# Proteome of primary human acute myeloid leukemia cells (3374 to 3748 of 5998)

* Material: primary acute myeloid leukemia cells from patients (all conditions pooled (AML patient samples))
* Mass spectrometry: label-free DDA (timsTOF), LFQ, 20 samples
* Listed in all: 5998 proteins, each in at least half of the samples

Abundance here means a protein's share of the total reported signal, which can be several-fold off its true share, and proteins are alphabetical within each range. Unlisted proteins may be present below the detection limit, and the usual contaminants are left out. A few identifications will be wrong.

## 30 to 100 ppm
* A2M [P01023]
* AAR2 [Q9Y312]
* ABCF2 [Q9UG63]
* ABR [Q12979]
* ACAP2 [Q15057]
* ACSS2 [Q9NR19]
* ADISSP [Q9GZN8]
* AGPAT1 [Q99943]
* ALG6 [Q9Y672]
* ANKHD1 [Q8IWZ3]
* ARFGAP2 [Q8N6H7]
* ARHGAP30 [Q7Z6I6]
* ARID2 [Q68CP9]
* ARIH1 [Q9Y4X5]
* ATAD2 [Q6PL18]
* ATF7IP [Q6VMQ6]
* ATG7 [O95352]
* B3GAT3 [O94766]
* BAK1 [Q16611]
* BOD1L1 [Q8NFC6]
* BPNT2 [Q9NX62]
* BRD8 [Q9H0E9]
* BZW1 [Q7L1Q6]
* C11orf54 [Q9H0W9]
* CAAP1 [Q9H8G2]
* CCDC134 [Q9H6E4]
* CCDC88A [Q3V6T2]
* CCNL2 [Q96S94]
* CD55 [P08174]
* CDC16 [Q13042]
* CENPB [P07199]
* CENPV [Q7Z7K6]
* CERT1 [Q9Y5P4]
* CFP [P27918]
* CHTF18 [Q8WVB6]
* CIB1 [Q99828]
* CMPK2 [Q5EBM0]
* COA4 [Q9NYJ1]
* CPD [O75976]
* CPSF4 [O95639]
* CTDP1 [Q9Y5B0]
* CWC22 [Q9HCG8]
* CYP51A1 [Q16850]
* DDB2 [Q92466]
* DDX41 [Q9UJV9]
* DDX54 [Q8TDD1]
* DFFA [O00273]
* DHX30 [Q7L2E3]
* DIAPH2 [O60879]
* DICER1 [Q9UPY3]
* DNMT3A [Q9Y6K1]
* DOK2 [O60496]
* DPP9 [Q86TI2]
* DSTN [P60981]
* EED [O75530]
* EGLN3 [Q9H6Z9]
* EHD4 [Q9H223]
* EXOC5 [O00471]
* FAM210A [Q96ND0]
* FAT3 [Q8TDW7]
* FBP1 [P09467]
* FGR [P09769]
* FLYWCH2 [Q96CP2]
* FOXO3/FOXO3B [O43524]
* FYCO1 [Q9BQS8]
* GABPB1 [Q06547]
* GALC [P54803]
* GCFC2 [P16383]
* GCLC [P48506]
* GFM2 [Q969S9]
* GIGYF2 [Q6Y7W6]
* GLE1 [Q53GS7]
* GNA15 [P30679]
* GOLGA5 [Q8TBA6]
* GPATCH11 [Q8N954]
* GPKOW [Q92917]
* GSTM2 [P28161]
* GTF3C5 [Q9Y5Q8]
* GTPBP3 [Q969Y2]
* HACL1 [Q9UJ83]
* HARS2 [P49590]
* HBS1L [Q9Y450]
* HECTD4 [Q9Y4D8]
* HMG20A [Q9NP66]
* HSDL1 [Q3SXM5]
* HYPK [Q9NX55]
* IFI35 [P80217]
* ILKAP [Q9H0C8]
* IMP3 [Q9NV31]
* IMP4 [Q96G21]
* INTS11 [Q5TA45]
* INTS14 [Q96SY0]
* INTS6 [Q9UL03]
* INTS7 [Q9NVH2]
* IREB2 [P48200]
* ITGA6 [P23229]
* KAT7 [O95251]
* KMT2A [Q03164]
* LCOR [Q96JN0]
* LENG8 [Q96PV6]
* LILRB1 [Q8NHL6]
* LRRC25 [Q8N386]
* LSM7 [Q9UK45]
* MCEMP1 [Q8IX19]
* MED1 [Q15648]
* MED21 [Q13503]
* METTL15 [A6NJ78]
* MICU1 [Q9BPX6]
* MIDEAS [Q6PJG2]
* MIS12 [Q9H081]
* MRPL10 [Q7Z7H8]
* MRPL21 [Q7Z2W9]
* MSI2 [Q96DH6]
* MTOR [P42345]
* MYL4 [P12829]
* NCAPG [Q9BPX3]
* NIF3L1 [Q9GZT8]
* NOA1 [Q8NC60]
* NOC4L [Q9BVI4]
* NOL10 [Q9BSC4]
* NOL8 [Q76FK4]
* NR2C2 [P49116]
* OPA3 [Q9H6K4]
* PARP12 [Q9H0J9]
* PAXBP1 [Q9Y5B6]
* PCF11 [O94913]
* PCID2 [Q5JVF3]
* PCIF1 [Q9H4Z3]
* PDCL3 [Q9H2J4]
* PDXK [O00764]
* PGGT1B [P53609]
* POLR1B [Q9H9Y6]
* POLR2L [P62875]
* PPP1R12C [Q9BZL4]
* PPWD1 [Q96BP3]
* PRF1 [P14222]
* PSTPIP1 [O43586]
* PSTPIP2 [Q9H939]
* PTDSS2 [Q9BVG9]
* PTMS [P20962]
* PTPN23 [Q9H3S7]
* PWP1 [Q13610]
* RAB2B [Q8WUD1]
* RABEP1 [Q15276]
* RAP2A [P10114]
* RBPJ [Q06330]
* REPS1 [Q96D71]
* RFX1 [P22670]
* RPIA [P49247]
* RPL7L1 [Q6DKI1]
* RPRD2 [Q5VT52]
* SAMD1 [Q6SPF0]
* SAP30BP [Q9UHR5]
* SCO2 [O43819]
* SERPING1 [P05155]
* SIGIRR [Q6IA17]
* SIRPB2 [Q5JXA9]
* SIRT3 [Q9NTG7]
* SKIC2 [Q15477]
* SLC15A4 [Q8N697]
* SLC25A40 [Q8TBP6]
* SLC27A4 [Q6P1M0]
* SMAD2 [Q15796]
* SNTB1 [Q13884]
* SORT1 [Q99523]
* SP110 [Q9HB58]
* SPAG7 [O75391]
* SPAG9 [O60271]
* STUB1 [Q9UNE7]
* SUDS3 [Q9H7L9]
* TADA1 [Q96BN2]
* TAMM41 [Q96BW9]
* TASOR [Q9UK61]
* TMEM11 [P17152]
* TMEM175 [Q9BSA9]
* TMEM209 [Q96SK2]
* TOMM20 [Q15388]
* TOMM34 [Q15785]
* TOR1AIP2 [Q8NFQ8]
* TRAPPC4 [Q9Y296]
* TRIAP1 [O43715]
* TRMT6 [Q9UJA5]
* TRMT61A [Q96FX7]
* TUBGCP3 [Q96CW5]
* TXNL4A [P83876]
* TYROBP [O43914]
* UBE3C [Q15386]
* UFSP2 [Q9NUQ7]
* UPF2 [Q9HAU5]
* USE1 [Q9NZ43]
* UTP3 [Q9NQZ2]
* VPS18 [Q9P253]
* VPS37B [Q9H9H4]
* VPS39 [Q96JC1]
* VPS8 [Q8N3P4]
* WBP2 [Q969T9]
* WDHD1 [O75717]
* WDR48 [Q8TAF3]
* WDR59 [Q6PJI9]
* WDR77 [Q9BQA1]
* WDR81 [Q562E7]
* WRAP53 [Q9BUR4]
* XRN1 [Q8IZH2]
* YIPF5 [Q969M3]
* YTHDC1 [Q96MU7]
* YTHDF2 [Q9Y5A9]
* ZPR1 [O75312]

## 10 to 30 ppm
* ABHD17B [Q5VST6]
* ACAD10 [Q6JQN1]
* ACOT8 [O14734]
* AFG1L [Q8WV93]
* ALOX15 [P16050]
* ANKRD28 [O15084]
* AOAH [P28039]
* APOE [P02649]
* ARFGAP1 [Q8N6T3]
* ARFIP1 [P53367]
* ARHGEF7 [Q14155]
* ARSD [P51689]
* BAG1 [Q99933]
* BLOC1S3 [Q6QNY0]
* BLOC1S4 [Q9NUP1]
* BLOC1S5 [Q8TDH9]
* CARD8 [Q9Y2G2]
* CD46 [P15529]
* CD48 [P09326]
* CD9 [P21926]
* CHD3 [Q12873]
* CHSY1 [Q86X52]
* COIL [P38432]
* COMMD1 [Q8N668]
* COMMD6 [Q7Z4G1]
* CREBBP [Q92793]
* CUL5 [Q93034]
* CWC27 [Q6UX04]
* DERL1 [Q9BUN8]
* DLGAP4 [Q9Y2H0]
* DNAJC17 [Q9NVM6]
* DOCK5 [Q9H7D0]
* DPYD [Q12882]
* DYNLT1 [P63172]
* ELAC2 [Q9BQ52]
* EMC10 [Q5UCC4]
* EMC6 [Q9BV81]
* ENPP4 [Q9Y6X5]
* ENTPD1 [P49961]
* ERGIC2 [Q96RQ1]
* EXOC6 [Q8TAG9]
* F5 [P12259]
* FAM111A [Q96PZ2]
* FAR1 [Q8WVX9]
* FN3KRP [Q9HA64]
* FNDC3A [Q9Y2H6]
* FNDC3B [Q53EP0]
* FOXRED1 [Q96CU9]
* FRY [Q5TBA9]
* FXR2 [P51116]
* GMPPA [Q96IJ6]
* GOLGA3 [Q08378]
* GOSR2 [O14653]
* GTPBP6 [O43824]
* HDAC3 [O15379]
* HEXIM1 [O94992]
* HIRA [P54198]
* HMBS [P08397]
* HOMER3 [Q9NSC5]
* IAH1 [Q2TAA2]
* INF2 [Q27J81]
* INPP5K [Q9BT40]
* ITPR3 [Q14573]
* JARID2 [Q92833]
* KDM5C [P41229]
* KMT2D [O14686]
* KRT8 [P05787]
* LARS2 [Q15031]
* LPGAT1 [Q92604]
* LRWD1 [Q9UFC0]
* LXN [Q9BS40]
* MAN1A2 [O60476]
* MARCHF5 [Q9NX47]
* MED24 [O75448]
* MFF [Q9GZY8]
* MGLL [Q99685]
* MINPP1 [Q9UNW1]
* MRM3 [Q9HC36]
* MSH3 [P20585]
* MTF2 [Q9Y483]
* MTHFS [P49914]
* NADSYN1 [Q6IA69]
* NFYB [P25208]
* NHLRC3 [Q5JS37]
* NMI [Q13287]
* NRDC [O43847]
* NUDCD3 [Q8IVD9]
* NUFIP2 [Q7Z417]
* OAS2 [P29728]
* PCBD1 [P61457]
* PEX6 [Q13608]
* PLEKHF2 [Q9H8W4]
* POLD2 [P49005]
* POLR1G [O15446]
* PPCS [Q9HAB8]
* PPID [Q08752]
* PPIL4 [Q8WUA2]
* PPP2CB [P62714]
* PRPF39 [Q86UA1]
* PSEN1 [P49768]
* PTPRE [P23469]
* QPCTL [Q9NXS2]
* RBM15 [Q96T37]
* RBM3 [P98179]
* RBM6 [P78332]
* RBMX2 [Q9Y388]
* RDX [P35241]
* RHAG [Q02094]
* RIOX2 [Q8IUF8]
* RNF13 [O43567]
* RPP40 [O75818]
* RPRD1A [Q96P16]
* RREB1 [Q92766]
* RRM1 [P23921]
* RUNX2 [Q13950]
* SCLY [Q96I15]
* SDE2 [Q6IQ49]
* SEC24D [O94855]
* SEMA4D [Q92854]
* SETD3 [Q86TU7]
* SGPL1 [O95470]
* SIGMAR1 [Q99720]
* SLC27A1 [Q6PCB7]
* SLC30A9 [Q6PML9]
* SLC33A1 [O00400]
* SLC4A1AP [Q9BWU0]
* SMC6 [Q96SB8]
* SMIM12 [Q96EX1]
* SNX18 [Q96RF0]
* SRCAP [Q6ZRS2]
* SSU72 [Q9NP77]
* STARD3 [Q14849]
* STX11 [O75558]
* STX3 [Q13277]
* SUPT4H1 [P63272]
* SZRD1 [Q7Z422]
* TATDN1 [Q6P1N9]
* TCEAL3 [Q969E4]
* TCF20 [Q9UGU0]
* TFIP11 [Q9UBB9]
* TIMM29 [Q9BSF4]
* TLE3 [Q04726]
* TMEM120B [A0PK00]
* TMPPE [Q6ZT21]
* TMT1B [Q6UX53]
* TOE1 [Q96GM8]
* TOMM40L [Q969M1]
* TOR2A [Q5JU69]
* TPRKB [Q9Y3C4]
* TREX1 [Q9NSU2]
* TRIM4 [Q9C037]
* TRIOBP [Q9H2D6]
* TRPC5 [Q9UL62]
* TSPAN14 [Q8NG11]
* TTC38 [Q5R3I4]
* UBE2G1 [P62253]
* UBR5 [O95071]
* USP3 [Q9Y6I4]
* USP4 [Q13107]
* VRK3 [Q8IV63]
* VTI1A [Q96AJ9]
* WDR33 [Q9C0J8]
* WDR37 [Q9Y2I8]
* YEATS4 [O95619]
* ZBTB7A [O95365]
* ZC3H4 [Q9UPT8]
* ZNF148 [Q9UQR1]
* ZNF428 [Q96B54]